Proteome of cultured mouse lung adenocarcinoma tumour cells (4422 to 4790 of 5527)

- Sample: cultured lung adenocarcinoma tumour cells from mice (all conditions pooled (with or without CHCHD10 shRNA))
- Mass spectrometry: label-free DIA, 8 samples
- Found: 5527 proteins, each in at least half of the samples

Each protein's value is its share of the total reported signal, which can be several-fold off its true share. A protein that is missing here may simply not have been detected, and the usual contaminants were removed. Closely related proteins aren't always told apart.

Solute carrier family 12 member 9 (Slc12a9): 7.3 ppm; Protein TASOR (Tasor): 7.3 ppm; Dimethyladenosine transferase 2, mitochondrial (Tfb2m): 7.3 ppm; (3R)-3-hydroxyacyl-CoA dehydrogenase (Hsd17b8): 7.3 ppm; AP-1 complex subunit sigma-1A (Ap1s1): 7.3 ppm, detected in 5 of 8; Uncharacterized protein C1orf50 homolog (Q5EBG8): 7.3 ppm; Protein NEDD1 (Nedd1): 7.3 ppm, detected in 6 of 8; Rho GTPase-activating protein 10 (Arhgap10): 7.3 ppm, detected in 6 of 8; UPF0415 protein C7orf25 homolog (Q91WD4): 7.3 ppm; Trafficking protein particle complex subunit 13 (Trappc13): 7.3 ppm; Fibronectin type-III domain-containing protein 3A (Fndc3a): 7.3 ppm, detected in 6 of 8; Interferon-related developmental regulator 2 (Ifrd2): 7.3 ppm; Mothers against decapentaplegic homolog 3 (Smad3): 7.3 ppm, detected in 4 of 8; Unconventional myosin-VIIa (Myo7a): 7.3 ppm, detected in 5 of 8; Serine/threonine-protein phosphatase 2B catalytic subunit beta isoform (Ppp3cb): 7.3 ppm, detected in 7 of 8; Mitochondrial intermediate peptidase (Mipep): 7.2 ppm, detected in 7 of 8; Coiled-coil domain-containing protein 18 (Ccdc18): 7.2 ppm, detected in 6 of 8; Formin-binding protein 1 (Fnbp1): 7.2 ppm, detected in 5 of 8; Lymphocyte antigen 75 (Ly75): 7.2 ppm; Zinc finger protein 62 (Zfp62): 7.2 ppm, detected in 7 of 8; Aprataxin and PNK-like factor (Aplf): 7.2 ppm, detected in 5 of 8; Activating signal cointegrator 1 (Trip4): 7.2 ppm; GA-binding protein subunit beta-2 (Gabpb2): 7.2 ppm, detected in 7 of 8; Myotubularin-related protein 9 (Mtmr9): 7.1 ppm, detected in 7 of 8; Protein lin-37 homolog (Lin37): 7.1 ppm.
BAG family molecular chaperone regulator 5 (Bag5): 7.1 ppm; Signal transducer and activator of transcription 5B (Stat5b): 7.1 ppm; Thymosin beta-10 (Tmsb10): 7.1 ppm, detected in 6 of 8; Proton-coupled zinc antiporter SLC30A5 (Slc30a5): 7.1 ppm; DNA helicase MCM8 (Mcm8): 7.1 ppm, detected in 5 of 8; General transcription factor IIH subunit 2 (Gtf2h2): 7.1 ppm; Trinucleotide repeat-containing gene 6B protein (Tnrc6b): 7.1 ppm; Ferroptosis suppressor protein 1 (Aifm2): 7.1 ppm; ATP-dependent DNA helicase DDX11 (Ddx11): 7.1 ppm; Forkhead box protein G1 (Foxg1): 7.1 ppm, detected in 6 of 8; Phosphatidylglycerophosphatase and protein-tyrosine phosphatase 1 (Ptpmt1): 7 ppm, detected in 6 of 8; STING ER exit protein (Steep1): 7 ppm, detected in 7 of 8; LEM domain-containing protein 2 (Lemd2): 7 ppm; DNA (cytosine-5)-methyltransferase 3A (Dnmt3a): 7 ppm; Eukaryotic translation initiation factor 2D (Eif2d): 7 ppm, detected in 6 of 8; Thiopurine S-methyltransferase (Tpmt): 7 ppm, detected in 7 of 8; Histone-lysine N-methyltransferase NSD3 (Nsd3): 7 ppm; Maspardin (Spg21): 7 ppm, detected in 7 of 8; DNA fragmentation factor subunit alpha (Dffa): 7 ppm; Histone acetyltransferase KAT6A (Kat6a): 7 ppm; Glycolipid transfer protein (Gltp): 7 ppm; Prolyl endopeptidase-like (Prepl): 7 ppm, detected in 5 of 8; ELL-associated factor 1 (Eaf1): 7 ppm, detected in 6 of 8; Vam6/Vps39-like protein (Vps39): 7 ppm; E3 ubiquitin-protein ligase UBR3 (Ubr3): 7 ppm.
Myomegalin (Pde4dip): 7 ppm, detected in 6 of 8; Sodium/myo-inositol cotransporter (Slc5a3): 7 ppm, detected in 6 of 8; Rho GTPase-activating protein 45 (Arhgap45): 7 ppm; Homologous recombination OB-fold protein (Hrob): 7 ppm, detected in 7 of 8; SOSS complex subunit B2 (Nabp1): 6.9 ppm, detected in 5 of 8; Inhibitor of nuclear factor kappa-B kinase-interacting protein (Ikbip): 6.9 ppm; TLE family member 5 (Tle5): 6.9 ppm, detected in 5 of 8; Lysosome-associated membrane glycoprotein 2 (Lamp2): 6.9 ppm; Nitric oxide-associated protein 1 (Noa1): 6.9 ppm; Protein HIRA (Hira): 6.9 ppm, detected in 4 of 8; Protein argonaute-1 (Ago1): 6.9 ppm, detected in 7 of 8; Transcriptional activator GLI3 (Gli3): 6.9 ppm, detected in 5 of 8; AT-rich interactive domain-containing protein 1B (Arid1b): 6.9 ppm; CDK5 regulatory subunit-associated protein 2 (Cdk5rap2): 6.9 ppm; Nonsense-mediated mRNA decay factor SMG8 (Smg8): 6.9 ppm; Gamma-tubulin complex component 6 (Tubgcp6): 6.9 ppm; Retinol dehydrogenase 13 (Rdh13): 6.8 ppm; Transcriptional activator protein Pur-alpha (Pura): 6.8 ppm; Proline and serine-rich protein 2 (Proser2): 6.8 ppm; Phosphatidylinositol-3-phosphate phosphatase MTMR1 (Mtmr1): 6.8 ppm, detected in 7 of 8; E3 ubiquitin-protein ligase NEDD4-like (Nedd4l): 6.8 ppm; Double-stranded RNA-binding protein Staufen homolog 2 (Stau2): 6.8 ppm; Pterin-4-alpha-carbinolamine dehydratase 2 (Pcbd2): 6.8 ppm; Trafficking protein particle complex subunit 9 (Trappc9): 6.8 ppm; Mitofusin-1 (Mfn1): 6.8 ppm.
Probable peptidyl-tRNA hydrolase (Ptrh1): 6.8 ppm; Tonsoku-like protein (Tonsl): 6.8 ppm; Neurofibromin (Nf1): 6.7 ppm; Exportin-6 (Xpo6): 6.7 ppm; ADP-ribosylation factor-like protein 6-interacting protein 4 (Arl6ip4): 6.7 ppm, detected in 7 of 8; Antiviral innate immune response receptor RIG-I (Rigi): 6.7 ppm, detected in 7 of 8; Tubulin--tyrosine ligase (Ttl): 6.7 ppm; Ubiquitin-associated and SH3 domain-containing protein B (Ubash3b): 6.7 ppm, detected in 5 of 8; Low-density lipoprotein receptor-related protein 2 (Lrp2): 6.7 ppm, detected in 4 of 8; EGF domain-specific O-linked N-acetylglucosamine transferase (Eogt): 6.7 ppm; N-alpha-acetyltransferase 38, NatC auxiliary subunit (Naa38): 6.7 ppm, detected in 7 of 8; Large ribosomal subunit protein uL14m (Mrpl14): 6.7 ppm; Mechanosensitive cation channel TMEM63B (Tmem63b): 6.7 ppm; Large ribosomal subunit protein eL29 (Rpl29): 6.7 ppm; Regulator of MON1-CCZ1 complex (Rmc1): 6.7 ppm; Vacuolar protein sorting-associated protein 33A (Vps33a): 6.7 ppm, detected in 7 of 8; Succinate dehydrogenase [ubiquinone] cytochrome b small subunit, mitochondrial (Sdhd): 6.7 ppm, detected in 5 of 8; Hepatocyte growth factor receptor (Met): 6.6 ppm; Beta-hexosaminidase subunit beta (Hexb): 6.6 ppm; rRNA-processing protein FCF1 homolog (Fcf1): 6.6 ppm; Translocating chain-associated membrane protein 1 (Tram1): 6.6 ppm; Histone-lysine N-methyltransferase SETD2 (Setd2): 6.6 ppm; Pantothenate kinase 1 (Pank1): 6.6 ppm, detected in 7 of 8; Protein FAM110A (Fam110a): 6.6 ppm; Serine/threonine-protein phosphatase 4 regulatory subunit 4 (Ppp4r4): 6.6 ppm, detected in 6 of 8.
Tripeptidyl-peptidase 1 (Tpp1): 6.6 ppm, detected in 5 of 8; E3 ubiquitin-protein ligase SHPRH (Shprh): 6.6 ppm, detected in 5 of 8; Ligand of Numb protein X 2 (Lnx2): 6.6 ppm; 1,4-alpha-glucan-branching enzyme (Gbe1): 6.6 ppm; Protein phosphatase 1 regulatory subunit 35 (Ppp1r35): 6.6 ppm; Ribosome quality control complex subunit TCF25 (Tcf25): 6.6 ppm, detected in 4 of 8; Endoplasmic reticulum mannosyl-oligosaccharide 1,2-alpha-mannosidase (Man1b1): 6.6 ppm, detected in 7 of 8; Enoyl-CoA hydratase domain-containing protein 3, mitochondrial (Echdc3): 6.6 ppm, detected in 5 of 8; Chromodomain Y-like protein 2 (Cdyl2): 6.6 ppm; Serine/threonine-protein phosphatase 6 regulatory ankyrin repeat subunit C (Ankrd52): 6.5 ppm, detected in 5 of 8; Telomere length regulation protein TEL2 homolog (Telo2): 6.5 ppm; Nuclear factor of activated T-cells 5 (Nfat5): 6.5 ppm, detected in 7 of 8; Collagenase 3 (Mmp13): 6.5 ppm, detected in 6 of 8; WAS/WASL-interacting protein family member 2 (Wipf2): 6.5 ppm; RecQ-like DNA helicase BLM (Blm): 6.5 ppm; Voltage-dependent L-type calcium channel subunit beta-3 (Cacnb3): 6.5 ppm; E3 SUMO-protein ligase PIAS4 (Pias4): 6.5 ppm; Transcription initiation factor TFIID subunit 9B (Taf9b): 6.5 ppm, detected in 7 of 8; Sodium/hydrogen exchanger 6 (Slc9a6): 6.5 ppm; Mitochondrial import inner membrane translocase subunit Tim8 B (Timm8b): 6.5 ppm; Chromobox protein homolog 1 (Cbx1): 6.5 ppm, detected in 4 of 8; NADH dehydrogenase [ubiquinone] 1 alpha subcomplex subunit 7 (Ndufa7): 6.4 ppm; Neutrophil cytosol factor 2 (Ncf2): 6.4 ppm, detected in 5 of 8; Double-stranded RNA-specific editase 1 (Adarb1): 6.4 ppm, detected in 6 of 8; UV radiation resistance-associated protein (Uvrag): 6.4 ppm.
Mammalian ependymin-related protein 1 (Epdr1): 6.4 ppm, detected in 7 of 8; 45 kDa calcium-binding protein (Sdf4): 6.4 ppm, detected in 5 of 8; TBC domain-containing protein kinase-like protein (Tbck): 6.4 ppm; Tryptophan--tRNA ligase, mitochondrial (Wars2): 6.4 ppm; Integrator complex subunit 2 (Ints2): 6.4 ppm, detected in 5 of 8; Polyribonucleotide 5'-hydroxyl-kinase Clp1 (Clp1): 6.4 ppm, detected in 7 of 8; F-box only protein 21 (Fbxo21): 6.4 ppm; Proton-transporting V-type ATPase complex assembly regulator TMEM9 (Tmem9): 6.4 ppm, detected in 7 of 8; Cartilage-associated protein (Crtap): 6.4 ppm, detected in 7 of 8; Acyl-CoA dehydrogenase family member 10 (Acad10): 6.4 ppm; Protein transport protein Sec61 subunit beta (Sec61b): 6.3 ppm; RILP-like protein 1 (Rilpl1): 6.3 ppm; Guanine nucleotide-binding protein subunit beta-4 (Gnb4): 6.3 ppm, detected in 6 of 8; Centrosomal protein of 135 kDa (Cep135): 6.3 ppm; Trimethyllysine dioxygenase, mitochondrial (Tmlhe): 6.3 ppm, detected in 4 of 8; Flt3-interacting zinc finger protein 1 (Fiz1): 6.3 ppm; Exonuclease 1 (Exo1): 6.3 ppm, detected in 6 of 8; Shugoshin 1 (Sgo1): 6.3 ppm; Transmembrane protein 237 (Tmem237): 6.2 ppm, detected in 4 of 8; Phosphatidylinositide phosphatase SAC2 (Inpp5f): 6.2 ppm, detected in 6 of 8; Axin interactor, dorsalization-associated protein (Aida): 6.2 ppm, detected in 7 of 8; Kinesin-like protein KIF21B (Kif21b): 6.2 ppm, detected in 7 of 8; Protein capicua homolog (Cic): 6.2 ppm, detected in 6 of 8; 2'-5'-oligoadenylate synthase-like protein 1 (Oasl1): 6.2 ppm; Phosphatidylinositol-3,5-bisphosphate 3-phosphatase MTMR14 (Mtmr14): 6.2 ppm.
Protein HEG homolog 1 (Heg1): 6.2 ppm, detected in 7 of 8; TNF receptor-associated factor 1 (Traf1): 6.2 ppm, detected in 7 of 8; N-acetylglucosamine-1-phosphodiester alpha-N-acetylglucosaminidase (Nagpa): 6.2 ppm; IQ motif and SEC7 domain-containing protein 1 (Iqsec1): 6.2 ppm; Kelch repeat and BTB domain-containing protein 4 (Kbtbd4): 6.2 ppm; Zinc finger protein 22 (Znf22): 6.2 ppm, detected in 7 of 8; Histone-lysine N-methyltransferase SETDB1 (Setdb1): 6.2 ppm; Chromobox protein homolog 6 (Cbx6): 6.2 ppm; P2X purinoceptor 4 (P2rx4): 6.2 ppm; Vacuolar protein sorting-associated protein 26C (Vps26c): 6.1 ppm; Intraflagellar transport protein 22 homolog (Ift22): 6.1 ppm, detected in 6 of 8; Vesicle transport protein USE1 (Use1): 6.1 ppm; Zinc finger and BTB domain-containing protein 7A (Zbtb7a): 6.1 ppm; Uncharacterized protein FAM241A (Fam241a): 6.1 ppm, detected in 5 of 8; Centrosomal protein of 131 kDa (Cep131): 6.1 ppm; Activating molecule in BECN1-regulated autophagy protein 1 (Ambra1): 6.1 ppm; Holliday junction recognition protein (Hjurp): 6 ppm; Protein phosphatase Slingshot homolog 2 (Ssh2): 6 ppm, detected in 4 of 8; E3 ubiquitin-protein ligase HECTD3 (Hectd3): 6 ppm; Chromodomain Y-like protein (Cdyl): 6 ppm, detected in 5 of 8; Anaphase-promoting complex subunit 10 (Anapc10): 6 ppm; Protein EFR3 homolog A (Efr3a): 6 ppm; COUP transcription factor 2 (Nr2f2): 6 ppm; HAUS augmin-like complex subunit 3 (Haus3): 6 ppm; Putative phospholipase B-like 2 (Plbd2): 6 ppm.
E3 ubiquitin-protein ligase HERC2 (Herc2): 6 ppm; TAF5-like RNA polymerase II p300/CBP-associated factor-associated factor 65 kDa subunit 5L (Taf5l): 6 ppm, detected in 7 of 8; Mitogen-activated protein kinase 12 (Mapk12): 6 ppm, detected in 7 of 8; Ubiquitin-like protein 3 (Ubl3): 5.9 ppm, detected in 5 of 8; Glutathione S-transferase Mu 5 (Gstm5): 5.9 ppm; GA-binding protein subunit beta-1 (Gabpb1): 5.9 ppm, detected in 5 of 8; Nuclear factor of activated T-cells, cytoplasmic 3 (Nfatc3): 5.9 ppm; CCR4-NOT transcription complex subunit 6 (Cnot6): 5.9 ppm; Unconventional myosin-Id (Myo1d): 5.9 ppm; Ubiquitin-conjugating enzyme E2 J1 (Ube2j1): 5.9 ppm; Integrator complex subunit 11 (Ints11): 5.9 ppm, detected in 7 of 8; E3 ubiquitin-protein ligase RAD18 (Rad18): 5.9 ppm; 4'-phosphopantetheine phosphatase (Pank4): 5.9 ppm, detected in 4 of 8; Mediator of RNA polymerase II transcription subunit 26 (Med26): 5.8 ppm, detected in 7 of 8; NEDD4-binding protein 1 (N4bp1): 5.8 ppm; Tubulin alpha-8 chain (Tuba8): 5.8 ppm, detected in 6 of 8; Nuclear factor of activated T-cells, cytoplasmic 1 (Nfatc1): 5.8 ppm, detected in 5 of 8; Ubiquitin carboxyl-terminal hydrolase 46 (Usp46): 5.8 ppm, detected in 7 of 8; GDP-fucose protein O-fucosyltransferase 4 (Fut11): 5.8 ppm, detected in 7 of 8; DNA replication complex GINS protein PSF3 (Gins3): 5.8 ppm, detected in 6 of 8; Coiled-coil domain-containing protein 77 (Ccdc77): 5.8 ppm; Dimethyladenosine transferase 1, mitochondrial (Tfb1m): 5.8 ppm; ER membrane protein complex subunit 3 (Emc3): 5.8 ppm, detected in 5 of 8; Dedicator of cytokinesis protein 9 (Dock9): 5.8 ppm, detected in 7 of 8; Peroxisomal 2,4-dienoyl-CoA reductase [(3E)-enoyl-CoA-producing] (Decr2): 5.8 ppm.
Isobutyryl-CoA dehydrogenase, mitochondrial (Acad8): 5.8 ppm; Multiple inositol polyphosphate phosphatase 1 (Minpp1): 5.8 ppm; Methyl-CpG-binding domain protein 1 (Mbd1): 5.8 ppm, detected in 6 of 8; Mastermind-like protein 1 (Maml1): 5.8 ppm; Sphingomyelin phosphodiesterase 4 (Smpd4): 5.7 ppm; ER degradation-enhancing alpha-mannosidase-like protein 3 (Edem3): 5.7 ppm, detected in 4 of 8; mRNA (2'-O-methyladenosine-N(6)-)-methyltransferase (Pcif1): 5.7 ppm, detected in 6 of 8; Suppressor of IKBKE 1 (Sike1): 5.7 ppm; Uncharacterized protein KIAA1143 homolog (Q8K039): 5.7 ppm, detected in 6 of 8; F-box/LRR-repeat protein 15 (Fbxl15): 5.7 ppm; Solute carrier organic anion transporter family member 2A1 (Slco2a1): 5.7 ppm; Ankyrin repeat domain-containing protein 26 (Ankrd26): 5.7 ppm; Agrin (Agrn): 5.7 ppm, detected in 7 of 8; DNA repair and recombination protein RAD54-like (Rad54l): 5.7 ppm, detected in 7 of 8; BET1 homolog (Bet1): 5.7 ppm, detected in 7 of 8; Kelch domain-containing protein 2 (Klhdc2): 5.7 ppm, detected in 4 of 8; Iron-sulfur cluster assembly factor IBA57, mitochondrial (Iba57): 5.7 ppm; m7GpppN-mRNA hydrolase (Dcp2): 5.7 ppm, detected in 7 of 8; Acidic fibroblast growth factor intracellular-binding protein (Fibp): 5.7 ppm, detected in 6 of 8; RNA-binding region-containing protein 3 (Rnpc3): 5.6 ppm, detected in 6 of 8; Coiled-coil domain-containing protein 174 (Ccdc174): 5.6 ppm, detected in 6 of 8; 5'-AMP-activated protein kinase subunit beta-1 (Prkab1): 5.6 ppm, detected in 6 of 8; Pentatricopeptide repeat-containing protein 2, mitochondrial (Ptcd2): 5.6 ppm, detected in 7 of 8; Hydroxysteroid dehydrogenase-like protein 2 (Hsdl2): 5.6 ppm, detected in 5 of 8; Bromodomain adjacent to zinc finger domain protein 2B (Baz2b): 5.6 ppm.
Glutathione S-transferase A2 (Gsta2/Gsta1): 5.6 ppm, detected in 6 of 8; Neutral ceramidase (Asah2): 5.6 ppm, detected in 5 of 8; Cysteine and glycine-rich protein 2 (Csrp2): 5.6 ppm; Homer protein homolog 3 (Homer3): 5.6 ppm, detected in 7 of 8; Mannosyl-oligosaccharide 1,2-alpha-mannosidase IA (Man1a1): 5.6 ppm; Kelch repeat and BTB domain-containing protein 2 (Kbtbd2): 5.6 ppm, detected in 6 of 8; Eukaryotic translation initiation factor 4E type 2 (Eif4e2): 5.5 ppm, detected in 7 of 8; Filamin A-interacting protein 1-like (Filip1l): 5.5 ppm; Zinc finger protein 281 (Znf281): 5.5 ppm; GDP-fucose protein O-fucosyltransferase 2 (Pofut2): 5.5 ppm, detected in 5 of 8; WASH complex subunit 1 (Washc1): 5.5 ppm, detected in 5 of 8; PAX3- and PAX7-binding protein 1 (Paxbp1): 5.5 ppm; FYVE, RhoGEF and PH domain-containing protein 6 (Fgd6): 5.5 ppm, detected in 7 of 8; Pseudouridylate synthase RPUSD2 (Rpusd2): 5.5 ppm, detected in 4 of 8; Coiled-coil domain-containing protein 40 (Ccdc40): 5.5 ppm, detected in 7 of 8; Secernin-1 (Scrn1): 5.5 ppm, detected in 7 of 8; DNA-directed RNA polymerase III subunit RPC2 (Polr3b): 5.5 ppm; Putative ATP-dependent RNA helicase DHX57 (Dhx57): 5.5 ppm; Receptor-type tyrosine-protein phosphatase S (Ptprs): 5.5 ppm, detected in 7 of 8; RUS family member 1 (Rusf1): 5.5 ppm, detected in 5 of 8; Tubulin-specific chaperone C (Tbcc): 5.5 ppm; Kinetochore protein Spc25 (Spc25): 5.5 ppm; Pre-mRNA-splicing factor CWC25 homolog (Cwc25): 5.5 ppm, detected in 6 of 8; Transducin-like enhancer protein 3 (Tle3): 5.5 ppm; Origin recognition complex subunit 3 (Orc3): 5.5 ppm.
Mitochondrial glutathione transporter SLC25A40 (Slc25a40): 5.4 ppm, detected in 7 of 8; Regulator of G-protein signaling 10 (Rgs10): 5.4 ppm; Histone-lysine N-methyltransferase KMT5B (Kmt5b): 5.4 ppm; Ribonuclease 3 (Drosha): 5.4 ppm; Rho GTPase-activating protein SYDE1 (Syde1): 5.4 ppm; Target of Myb1 membrane trafficking protein (Tom1): 5.4 ppm; Endonuclease domain-containing 1 protein (Endod1): 5.4 ppm; E3 ubiquitin-protein ligase SMURF2 (Smurf2): 5.4 ppm; Caspase-6 (Casp6): 5.4 ppm, detected in 5 of 8; Nuclear receptor coactivator 2 (Ncoa2): 5.4 ppm, detected in 7 of 8; General transcription factor IIH subunit 4 (Gtf2h4): 5.4 ppm; Deoxyribonuclease TATDN1 (Tatdn1): 5.4 ppm; TATA-box-binding protein (Tbp/Tbpl2): 5.4 ppm, detected in 6 of 8; PH and SEC7 domain-containing protein 3 (Psd3): 5.3 ppm, detected in 6 of 8; Pre-mRNA cleavage complex 2 protein Pcf11 (Pcf11): 5.3 ppm, detected in 7 of 8; Syntaxin-17 (Stx17): 5.3 ppm, detected in 6 of 8; Calmodulin-regulated spectrin-associated protein 3 (Camsap3): 5.3 ppm; Outer kinetochore KNL1 complex subunit KNL1 (Knl1): 5.3 ppm, detected in 7 of 8; NADH dehydrogenase [ubiquinone] iron-sulfur protein 8, mitochondrial (Ndufs8): 5.3 ppm, detected in 4 of 8; E3 ubiquitin-protein ligase TTC3 (Ttc3): 5.2 ppm, detected in 6 of 8; AP-4 complex subunit epsilon-1 (Ap4e1): 5.2 ppm, detected in 4 of 8; DET1- and DDB1-associated protein 1 (Dda1): 5.2 ppm; Cholesin (Chlsn): 5.2 ppm; 5-aminolevulinate synthase, non-specific, mitochondrial (Alas1): 5.2 ppm; Oxidoreductase NAD-binding domain-containing protein 1 (Oxnad1): 5.2 ppm.
Mevalonate kinase (Mvk): 5.2 ppm; Motile sperm domain-containing protein 3 (Mospd3): 5.2 ppm; Probable E3 ubiquitin-protein ligase MID2 (Mid2): 5.2 ppm, detected in 7 of 8; TNF receptor-associated factor 6 (Traf6): 5.2 ppm, detected in 7 of 8; Transmembrane protein 65 (Tmem65): 5.2 ppm; Protein max (Max): 5.2 ppm; Sterile alpha motif domain-containing protein 9-like (Samd9l): 5.2 ppm, detected in 5 of 8; Ectoderm-neural cortex protein 1 (Enc1): 5.2 ppm, detected in 4 of 8; Large ribosomal subunit protein mL46 (Mrpl46): 5.2 ppm; PAX-interacting protein 1 (Paxip1): 5.2 ppm; Pleckstrin homology domain-containing family A member 3 (Plekha3): 5.1 ppm, detected in 7 of 8; E3 ubiquitin-protein ligase TRIM21 (Trim21): 5.1 ppm; 5'-3' exonuclease PLD3 (Pld3): 5.1 ppm; Phosphatidylinositol 4-phosphate 5-kinase type-1 alpha (Pip5k1a): 5.1 ppm; Terminal nucleotidyltransferase 4B (Tent4b): 5.1 ppm; Helicase ARIP4 (Rad54l2): 5 ppm; Lysophosphatidic acid receptor 2 (Lpar2): 5 ppm; Kinesin-like protein KIF1B (Kif1b): 5 ppm; Monocyte differentiation antigen CD14 (Cd14): 5 ppm, detected in 6 of 8; Vesicle transport protein SEC20 (Bnip1): 5 ppm, detected in 4 of 8; Haloacid dehalogenase-like hydrolase domain-containing 5 (Hdhd5): 5 ppm, detected in 6 of 8; P2R1A-PPP2R2A-interacting phosphatase regulator 1 (Pabir1): 5 ppm, detected in 4 of 8; Ankyrin repeat domain-containing protein 49 (Ankrd49): 5 ppm, detected in 6 of 8; Coiled-coil domain-containing protein 137 (Ccdc137): 5 ppm; TSC22 domain family protein 2 (Tsc22d2): 4.9 ppm.
Zinc finger MYM-type protein 3 (Zmym3): 4.9 ppm; PRKR-interacting protein 1 (Prkrip1): 4.9 ppm, detected in 5 of 8; EEF1A lysine methyltransferase 1 (Eef1akmt1): 4.9 ppm; Striatin-interacting protein 1 (Strip1): 4.9 ppm, detected in 4 of 8; Zinc finger protein 57 (Zfp57): 4.9 ppm, detected in 6 of 8; RAB6-interacting golgin (Gorab): 4.9 ppm, detected in 7 of 8; Zinc finger protein 24 (Znf24): 4.9 ppm, detected in 7 of 8; Protein arginine N-methyltransferase 6 (Prmt6): 4.9 ppm; Zinc finger BED domain-containing protein 3 (Zbed3): 4.9 ppm, detected in 6 of 8; Rho GTPase-activating protein 12 (Arhgap12): 4.8 ppm; F-box/WD repeat-containing protein 8 (Fbxw8): 4.8 ppm; Peroxisomal ATPase PEX1 (Pex1): 4.8 ppm; Oxysterol-binding protein-related protein 5 (Osbpl5): 4.8 ppm; Coiled-coil domain-containing protein 184 (Ccdc184): 4.8 ppm, detected in 6 of 8; G-protein-signaling modulator 3 (Gpsm3): 4.8 ppm, detected in 6 of 8; Serine/threonine-protein kinase SIK2 (Sik2): 4.8 ppm; Lysine-specific demethylase 3A (Kdm3a): 4.8 ppm; Centrosomal protein of 85 kDa (Cep85): 4.8 ppm; Adhesion G protein-coupled receptor L3 (Adgrl3): 4.8 ppm, detected in 4 of 8; E3 ubiquitin-protein ligase LRSAM1 (Lrsam1): 4.8 ppm, detected in 6 of 8; Ubiquitin carboxyl-terminal hydrolase 22 (Usp22): 4.8 ppm; TBC1 domain family member 20 (Tbc1d20): 4.8 ppm; DNA-directed RNA polymerase II subunit RPB9 (Polr2i): 4.8 ppm, detected in 6 of 8; Segment polarity protein dishevelled homolog DVL-1 (Dvl1): 4.8 ppm, detected in 7 of 8; Serine/threonine-protein kinase greatwall (Mastl): 4.8 ppm, detected in 6 of 8.
Protein FAM193A (Fam193a): 4.8 ppm; Isoaspartyl peptidase/L-asparaginase (Asrgl1): 4.7 ppm, detected in 4 of 8; Forkhead box protein P4 (Foxp4): 4.7 ppm, detected in 7 of 8; FERM domain-containing protein 6 (Frmd6): 4.7 ppm; Lysine-specific demethylase 6A (Kdm6a): 4.7 ppm, detected in 6 of 8; Protein FAM118A (Fam118a): 4.7 ppm; Spindlin interactor and repressor of chromatin-binding protein (Spindoc): 4.7 ppm, detected in 6 of 8; Protein AMN1 homolog (Amn1): 4.7 ppm; Hemicentin-1 (Hmcn1): 4.7 ppm; Protein cereblon (Crbn): 4.7 ppm, detected in 6 of 8; SH2B adapter protein 1 (Sh2b1): 4.7 ppm; Zinc finger CCHC domain-containing protein 14 (Zcchc14): 4.7 ppm, detected in 5 of 8; SH2B adapter protein 3 (Sh2b3): 4.7 ppm, detected in 7 of 8; Dedicator of cytokinesis protein 8 (Dock8): 4.7 ppm, detected in 7 of 8; StAR-related lipid transfer protein 7, mitochondrial (Stard7): 4.6 ppm, detected in 5 of 8; Protein phosphatase Slingshot homolog 1 (Ssh1): 4.6 ppm, detected in 4 of 8; Mitochondrial ornithine transporter 1 (Slc25a15): 4.6 ppm, detected in 7 of 8; Lipid scramblase CLPTM1L (Clptm1l): 4.6 ppm; Poly(ADP-ribose) glycohydrolase (Parg): 4.6 ppm, detected in 4 of 8; WD repeat domain phosphoinositide-interacting protein 3 (Wdr45b): 4.6 ppm, detected in 7 of 8; RING finger protein unkempt homolog (Unk): 4.6 ppm; Protein zer-1 homolog (Zer1): 4.6 ppm, detected in 4 of 8; N-myc-interactor (Nmi): 4.6 ppm; Rho guanine nucleotide exchange factor 10-like protein (Arhgef10l): 4.6 ppm, detected in 6 of 8; Ubiquitin-conjugating enzyme E2 J2 (Ube2j2): 4.6 ppm, detected in 7 of 8.
Centrosome-associated protein 350 (Cep350): 4.6 ppm; Epidermal growth factor receptor (Egfr): 4.5 ppm; Receptor-interacting serine/threonine-protein kinase 4 (Ripk4): 4.5 ppm, detected in 7 of 8; Mitochondrial import inner membrane translocase subunit Tim29 (Timm29): 4.5 ppm, detected in 7 of 8; Sialidase-1 (Neu1): 4.5 ppm, detected in 5 of 8; Threonylcarbamoyladenosine tRNA methylthiotransferase (Cdkal1): 4.5 ppm, detected in 7 of 8; Formin-binding protein 4 (Fnbp4): 4.5 ppm; Rho GTPase-activating protein 7 (Dlc1): 4.5 ppm, detected in 6 of 8; E3 ubiquitin-protein ligase RNF31 (Rnf31): 4.5 ppm, detected in 7 of 8; Ras-related protein Rab-5B (Rab5b): 4.5 ppm, detected in 6 of 8; Numb-like protein (Numbl): 4.5 ppm, detected in 7 of 8; Chromodomain-helicase-DNA-binding protein 6 (Chd6): 4.4 ppm; D-aminoacyl-tRNA deacylase 1 (Dtd1): 4.4 ppm; Smad nuclear-interacting protein 1 (Snip1): 4.4 ppm; Golgi-associated plant pathogenesis-related protein 1 (Glipr2): 4.4 ppm; Regulatory factor X-associated protein (Rfxap): 4.4 ppm, detected in 7 of 8; Glucocorticoid receptor (Nr3c1): 4.4 ppm; Serine hydrolase-like protein (Serhl): 4.4 ppm, detected in 6 of 8; AP-4 complex subunit mu-1 (Ap4m1): 4.4 ppm.